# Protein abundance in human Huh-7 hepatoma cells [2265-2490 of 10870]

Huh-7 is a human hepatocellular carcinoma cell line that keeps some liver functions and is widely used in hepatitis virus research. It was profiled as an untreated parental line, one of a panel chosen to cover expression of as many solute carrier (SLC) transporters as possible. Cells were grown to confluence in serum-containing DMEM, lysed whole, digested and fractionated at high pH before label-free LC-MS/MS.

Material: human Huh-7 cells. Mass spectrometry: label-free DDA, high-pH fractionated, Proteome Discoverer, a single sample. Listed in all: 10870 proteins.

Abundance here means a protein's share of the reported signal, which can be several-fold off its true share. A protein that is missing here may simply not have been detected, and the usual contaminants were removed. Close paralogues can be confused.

Rank	Gene	Accession	Description	Abundance (ppm)
2265	ARHGAP29	Q52LW3	Rho GTPase-activating protein 29	62
2266	ITGA5	P08648	Integrin alpha-5	62
2267	AAAS	Q9NRG9	Aladin	62
2268	APPL1	Q9UKG1	DCC-interacting protein 13-alpha	62
2269	GCLC	P48506	Glutamate--cysteine ligase catalytic subunit	62
2270	CCDC22	O60826	Coiled-coil domain-containing protein 22	62
2271	PPP4R2	Q9NY27	Serine/threonine-protein phosphatase 4 regulatory subunit 2	62
2272	GNPNAT1	Q96EK6	Glucosamine 6-phosphate N-acetyltransferase	62
2273	PKP4	Q99569	Plakophilin-4	62
2274	EMD	P50402	Emerin	62
2275	REEP6	Q96HR9	Receptor expression-enhancing protein 6	62
2276	NOC4L	Q9BVI4	Nucleolar complex protein 4 homolog	62
2277	UAP1	Q16222	UDP-N-acetylhexosamine pyrophosphorylase	62
2278	ASH2L	Q9UBL3	Set1/Ash2 histone methyltransferase complex subunit ASH2	62
2279	AKAP8L	Q9ULX6	A-kinase anchor protein 8-like	62
2280	UBE2V2	Q15819	Ubiquitin-conjugating enzyme E2 variant 2	62
2281	ACTR1B	P42025	Beta-centractin	62
2282	EEF1E1	O43324	Eukaryotic translation elongation factor 1 epsilon-1	62
2283	PCNT	O95613	Pericentrin	62
2284	TBC1D13	Q9NVG8	TBC1 domain family member 13	62
2285	WDR11	Q9BZH6	WD repeat-containing protein 11	61
2286	KIAA1217	Q5T5P2	Sickle tail protein homolog	61
2287	ROBO1	Q9Y6N7	Roundabout homolog 1	61
2288	ALDH5A1	P51649	Succinate-semialdehyde dehydrogenase, mitochondrial	61
2289	GOLIM4	O00461	Golgi integral membrane protein 4	61
2290	ANKZF1	Q9H8Y5	tRNA endonuclease ANKZF1	61
2291	SF3B6	Q9Y3B4	Splicing factor 3B subunit 6	61
2292	CAMSAP3	Q9P1Y5	Calmodulin-regulated spectrin-associated protein 3	61
2293	SIPA1L3	O60292	Signal-induced proliferation-associated 1-like protein 3	61
2294	RACGAP1	Q9H0H5	Rac GTPase-activating protein 1	61
2295	RAP1GDS1	P52306	Rap1 GTPase-GDP dissociation stimulator 1	61
2296	MFN2	O95140	Mitofusin-2	61
2297	SURF2	Q15527	Surfeit locus protein 2	61
2298	IKBIP	Q70UQ0	Inhibitor of nuclear factor kappa-B kinase-interacting protein	61
2299	TMCO1	Q9UM00	Calcium load-activated calcium channel	61
2300	CEP43	O95684	Centrosomal protein 43	61
2301	DCTN3	O75935	Dynactin subunit 3	61
2302	FCHSD1	Q86WN1	F-BAR and double SH3 domains protein 1	61
2303	XPOT	O43592	Exportin-T	61
2304	TASOR	Q9UK61	Protein TASOR	61
2305	PPP1R10	Q96QC0	Serine/threonine-protein phosphatase 1 regulatory subunit 10	61
2306	TOR1AIP2	Q8NFQ8	Torsin-1A-interacting protein 2	61
2307	FNBP1L	Q5T0N5	Formin-binding protein 1-like	61
2308	MRPS34	P82930	Small ribosomal subunit protein mS34	61
2309	NOC2L	Q9Y3T9	Nucleolar complex protein 2 homolog	61
2310	BYSL	Q13895	Bystin	61
2311	QNG1	Q5T6V5	Queuosine 5'-phosphate N-glycosylase/hydrolase	61
2312	RBM15	Q96T37	RNA-binding protein 15	61
2313	CNOT9	Q92600	CCR4-NOT transcription complex subunit 9	61
2314	PAFAH1B2	P68402	Platelet-activating factor acetylhydrolase IB subunit alpha2	61
2315	ATP6V1G1	O75348	V-type proton ATPase subunit G 1	61
2316	SPCS1	Q9Y6A9	Signal peptidase complex subunit 1	61
2317	BPTF	Q12830	Nucleosome-remodeling factor subunit BPTF	61
2318	CASP3	P42574	Caspase-3	61
2319	PIP4K2C	Q8TBX8	Phosphatidylinositol 5-phosphate 4-kinase type-2 gamma	61
2320	GSDMD	P57764	Gasdermin-D	61
2321	HGH1	Q9BTY7	Protein HGH1 homolog	60
2322	HMOX2	P30519	Heme oxygenase 2	60
2323	SUGP1	Q8IWZ8	SURP and G-patch domain-containing protein 1	60
2324	MAP2K1	Q02750	Dual specificity mitogen-activated protein kinase kinase 1	60
2325	TMEM59	Q9BXS4	Transmembrane protein 59	60
2326	RPL39	P62891	Large ribosomal subunit protein eL39	60
2327	PIK3R4	Q99570	Phosphoinositide 3-kinase regulatory subunit 4	60
2328	NDUFB5	O43674	NADH dehydrogenase [ubiquinone] 1 beta subcomplex subunit 5, mitochondrial	60
2329	TNIK	Q9UKE5	TRAF2 and NCK-interacting protein kinase	60
2330	DCTPP1	Q9H773	dCTP pyrophosphatase 1	60
2331	PRKCI	P41743	Protein kinase C iota type	60
2332	ARHGAP17	Q68EM7	Rho GTPase-activating protein 17	60
2333	KIF1B	O60333	Kinesin-like protein KIF1B	60
2334	CC2D1A	Q6P1N0	Coiled-coil and C2 domain-containing protein 1A	60
2335	DHX29	Q7Z478	ATP-dependent RNA helicase DHX29	60
2336	MPZL1	O95297	Myelin protein zero-like protein 1	60
2337	PPIL4	Q8WUA2	Peptidyl-prolyl cis-trans isomerase-like 4	60
2338	CD59	P13987	CD59 glycoprotein	60
2339	KIFC1	Q9BW19	Kinesin-like protein KIFC1	60
2340	DUS3L	Q96G46	tRNA-dihydrouridine(47) synthase [NAD(P)(+)]-like	60
2341	FOXK1	P85037	Forkhead box protein K1	60
2342	MED1	Q15648	Mediator of RNA polymerase II transcription subunit 1	60
2343	ARIH2	O95376	E3 ubiquitin-protein ligase ARIH2	59
2344	TRIM26	Q12899	Tripartite motif-containing protein 26	59
2345	GAR1	Q9NY12	H/ACA ribonucleoprotein complex subunit 1	59
2346	PRPSAP2	O60256	Phosphoribosyl pyrophosphate synthase-associated protein 2	59
2347	NDUFAB1	O14561	Acyl carrier protein, mitochondrial	59
2348	NBAS	A2RRP1	NBAS subunit of NRZ tethering complex	59
2349	EHMT1	Q9H9B1	Histone-lysine N-methyltransferase EHMT1	59
2350	ACOX3	O15254	Peroxisomal acyl-coenzyme A oxidase 3	59
2351	BNIP1	Q12981	Vesicle transport protein SEC20	59
2352	SPATS2	Q86XZ4	Spermatogenesis-associated serine-rich protein 2	59
2353	RHEB	Q15382	GTP-binding protein Rheb	59
2354	LIMD1	Q9UGP4	LIM domain-containing protein 1	59
2355	MAGOH	P61326	Protein mago nashi homolog	59
2356	WDR5	P61964	WD repeat-containing protein 5	59
2357	EXOSC3	Q9NQT5	Exosome complex component RRP40	59
2358	DLGAP4	Q9Y2H0	Disks large-associated protein 4	59
2359	DHX37	Q8IY37	Probable ATP-dependent RNA helicase DHX37	59
2360	DCPS	Q96C86	m7GpppX diphosphatase	59
2361	KEAP1	Q14145	Kelch-like ECH-associated protein 1	59
2362	EIF2D	P41214	Eukaryotic translation initiation factor 2D	59
2363	GPX8	Q8TED1	Probable glutathione peroxidase 8	59
2364	STXBP3	O00186	Syntaxin-binding protein 3	58
2365	RPS21	P63220	Small ribosomal subunit protein eS21	58
2366	EXOSC4	Q9NPD3	Exosome complex component RRP41	58
2367	BCAT1	P54687	Branched-chain-amino-acid aminotransferase, cytosolic	58
2368	USP19	O94966	Ubiquitin carboxyl-terminal hydrolase 19	58
2369	SAP30BP	Q9UHR5	SAP30-binding protein	58
2370	HELZ2	Q9BYK8	3'-5' exoribonuclease HELZ2	58
2371	AK1	P00568	Adenylate kinase isoenzyme 1	58
2372	ACOT9	Q9Y305	Acyl-coenzyme A thioesterase 9, mitochondrial	58
2373	MFF	Q9GZY8	Mitochondrial fission factor	58
2374	HSPA14	Q0VDF9	Heat shock 70 kDa protein 14	58
2375	RGN	Q15493	Regucalcin	58
2376	NEDD4L	Q96PU5	E3 ubiquitin-protein ligase NEDD4-like	58
2377	TOMM22	Q9NS69	Mitochondrial import receptor subunit TOM22 homolog	58
2378	PPIG	Q13427	Peptidyl-prolyl cis-trans isomerase G	58
2379	RAB32	Q13637	Ras-related protein Rab-32	58
2380	NVL	O15381	Nuclear valosin-containing protein-like	58
2381	CCNA2	P20248	Cyclin-A2	58
2382	NMD3	Q96D46	60S ribosomal export protein NMD3	58
2383	TRIM56	Q9BRZ2	E3 ubiquitin-protein ligase TRIM56	58
2384	TRIP11	Q15643	Thyroid receptor-interacting protein 11	58
2385	MAPRE2	Q15555	Microtubule-associated protein RP/EB family member 2	58
2386	NT5E	P21589	5'-nucleotidase	58
2387	CNOT3	O75175	CCR4-NOT transcription complex subunit 3	58
2388	ATRX	P46100	Transcriptional regulator ATRX	58
2389	DIMT1	Q9UNQ2	Dimethyladenosine transferase	57
2390	SLC2A1	P11166	Solute carrier family 2, facilitated glucose transporter member 1	57
2391	EXOC4	Q96A65	Exocyst complex component 4	57
2392	ARIH1	Q9Y4X5	E3 ubiquitin-protein ligase ARIH1	57
2393	IVD	P26440	Isovaleryl-CoA dehydrogenase, mitochondrial	57
2394	KNOP1	Q1ED39	Lysine-rich nucleolar protein 1	57
2395	MAD1L1	Q9Y6D9	Mitotic spindle assembly checkpoint protein MAD1	57
2396	RETSAT	Q6NUM9	All-trans-retinol 13,14-reductase	57
2397	EIF2B2	P49770	Translation initiation factor eIF2B subunit beta	57
2398	PREB	Q9HCU5	Guanine nucleotide-exchange factor SEC12	57
2399	ENY2	Q9NPA8	Transcription and mRNA export factor ENY2	57
2400	RP2	O75695	Protein XRP2	57
2401	PTGFRN	Q9P2B2	Prostaglandin F2 receptor negative regulator	57
2402	TXLNG	Q9NUQ3	Gamma-taxilin	57
2403	ITGB5	P18084	Integrin beta-5	57
2404	DENR	O43583	Density-regulated protein	57
2405	NDRG3	Q9UGV2	Protein NDRG3	57
2406	MRPL4	Q9BYD3	Large ribosomal subunit protein uL4m	57
2407	WAPL	Q7Z5K2	Wings apart-like protein homolog	57
2408	TELO2	Q9Y4R8	Telomere length regulation protein TEL2 homolog	57
2409	MKRN2	Q9H000	E3 ubiquitin-protein ligase makorin-2	57
2410	WASL	O00401	Actin nucleation-promoting factor WASL	57
2411	SCCPDH	Q8NBX0	Saccharopine dehydrogenase-like oxidoreductase	57
2412	PRP4K	Q13523	Serine/threonine-protein kinase PRP4 homolog	57
2413	CDK5	Q00535	Cyclin-dependent kinase 5	57
2414	PPAN	Q9NQ55	Suppressor of SWI4 1 homolog	57
2415	CPPED1	Q9BRF8	Serine/threonine-protein phosphatase CPPED1	57
2416	IRF3	Q14653	Interferon regulatory factor 3	57
2417	CDK5RAP3	Q96JB5	CDK5 regulatory subunit-associated protein 3	57
2418	MAGED2	Q9UNF1	Melanoma-associated antigen D2	57
2419	PHACTR4	Q8IZ21	Phosphatase and actin regulator 4	57
2420	RPAP1	Q9BWH6	RNA polymerase II-associated protein 1	57
2421	SRBD1	Q8N5C6	S1 RNA-binding domain-containing protein 1	56
2422	EHBP1	Q8NDI1	EH domain-binding protein 1	56
2423	P3H2	Q8IVL5	Prolyl 3-hydroxylase 2	56
2424	CDC34	P49427	Ubiquitin-conjugating enzyme E2 R1	56
2425	NIF3L1	Q9GZT8	NIF3-like protein 1	56
2426	DDX10	Q13206	Probable ATP-dependent RNA helicase DDX10	56
2427	GULP1	Q9UBP9	PTB domain-containing engulfment adapter protein 1	56
2428	DIPK2A	Q8NDZ4	Divergent protein kinase domain 2A	56
2429	CAB39	Q9Y376	Calcium-binding protein 39	56
2430	CCDC88A	Q3V6T2	Girdin	56
2431	WDR44	Q5JSH3	WD repeat-containing protein 44	56
2432	CUL5	Q93034	Cullin-5	56
2433	TRAPPC3	O43617	Trafficking protein particle complex subunit 3	56
2434	LYPLA1	O75608	Acyl-protein thioesterase 1	56
2435	TUBB2B	Q9BVA1	Tubulin beta-2B chain	56
2436	PLD1	Q13393	Phospholipase D1	56
2437	CTCF	P49711	Transcriptional repressor CTCF	56
2438	NCSTN	Q92542	Nicastrin	56
2439	WBP4	O75554	WW domain-binding protein 4	56
2440	MCU	Q8NE86	Calcium uniporter protein, mitochondrial	56
2441	TSPAN13	O95857	Tetraspanin-13	56
2442	COBLL1	Q53SF7	Cordon-bleu protein-like 1	56
2443	WDR74	Q6RFH5	WD repeat-containing protein 74	56
2444	SMNDC1	O75940	Survival of motor neuron-related-splicing factor 30	56
2445	PROX1	Q92786	Prospero homeobox protein 1	55
2446	BLTP3A	Q6BDS2	Bridge-like lipid transfer protein family member 3A	55
2447	DLGAP5	Q15398	Disks large-associated protein 5	55
2448	HACL1	Q9UJ83	2-hydroxyacyl-CoA lyase 1	55
2449	UAP1L1	Q3KQV9	UDP-N-acetylhexosamine pyrophosphorylase-like protein 1	55
2450	TRIR	Q9BQ61	Telomerase RNA component interacting RNase	55
2451	DENND4C	Q5VZ89	DENN domain-containing protein 4C	55
2452	LTV1	Q96GA3	Protein LTV1 homolog	55
2453	AP3M1	Q9Y2T2	AP-3 complex subunit mu-1	55
2454	GALNT1	Q10472	Polypeptide N-acetylgalactosaminyltransferase 1	55
2455	AGO2	Q9UKV8	Protein argonaute-2	55
2456	NLE1	Q9NVX2	Notchless protein homolog 1	55
2457	ACP2	P11117	Lysosomal acid phosphatase	55
2458	UBAP2	Q5T6F2	Ubiquitin-associated protein 2	55
2459	SLC4A1AP	Q9BWU0	Kanadaptin	55
2460	ITCH	Q96J02	E3 ubiquitin-protein ligase Itchy homolog	55
2461	VIRMA	Q69YN4	Protein virilizer homolog	55
2462	COG5	Q9UP83	Conserved oligomeric Golgi complex subunit 5	55
2463	DSG2	Q14126	Desmoglein-2	55
2464	SEC61A1	P61619	Protein transport protein Sec61 subunit alpha isoform 1	55
2465	MRPL24	Q96A35	Large ribosomal subunit protein uL24m	55
2466	COL18A1	P39060	Collagen alpha-1(XVIII) chain	55
2467	TRNT1	Q96Q11	CCA tRNA nucleotidyltransferase 1, mitochondrial	55
2468	POLR1B	Q9H9Y6	DNA-directed RNA polymerase I subunit RPA2	55
2469	SLC12A4	Q9UP95	Solute carrier family 12 member 4	55
2470	UBA5	Q9GZZ9	Ubiquitin-like modifier-activating enzyme 5	55
2471	AHNAK2	Q8IVF2	Protein AHNAK2	55
2472	SYPL1	Q16563	Synaptophysin-like protein 1	55
2473	SEH1L	Q96EE3	Nucleoporin SEH1	55
2474	PANK4	Q9NVE7	4'-phosphopantetheine phosphatase	55
2475	DIS3L2	Q8IYB7	DIS3-like exonuclease 2	55
2476	PHIP	Q8WWQ0	PH-interacting protein	55
2477	CRAT	P43155	Carnitine O-acetyltransferase	55
2478	MTCL1	Q9Y4B5	Microtubule cross-linking factor 1	54
2479	MRM3	Q9HC36	rRNA methyltransferase 3, mitochondrial	54
2480	UBE3C	Q15386	Ubiquitin-protein ligase E3C	54
2481	TMF1	P82094	TATA element modulatory factor	54
2482	PAH	P00439	Phenylalanine-4-hydroxylase	54
2483	TRIP10	Q15642	Cdc42-interacting protein 4	54
2484	FADS1	O60427	Acyl-CoA (8-3)-desaturase	54
2485	SNRPC	P09234	U1 small nuclear ribonucleoprotein C	54
2486	MRPL13	Q9BYD1	Large ribosomal subunit protein uL13m	54
2487	CLCC1	Q96S66	Chloride channel CLIC-like protein 1	54
2488	PPP1R2	P41236	Protein phosphatase inhibitor 2	54
2489	NF1	P21359	Neurofibromin	54
2490	SLC25A4	P12235	ADP/ATP translocase 1	54